Clostridioides difficile Rqc2 homolog RqcH (fbpA)

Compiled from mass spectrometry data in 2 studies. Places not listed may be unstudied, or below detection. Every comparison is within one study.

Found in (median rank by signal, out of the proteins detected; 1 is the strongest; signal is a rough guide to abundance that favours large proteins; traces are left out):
  cultured cells (Clostridioides difficile with Agathobacter rectalis): #390 of 1700 (1 study)
  cultured cells: #770 of 1700 (2 studies, 570 to 960)

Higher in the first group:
  Clostridioides difficile 630 grown anaerobically in mGAM medium | co-culture with Agathobacter rectalis vs mono-culture | 1.5x (n=4)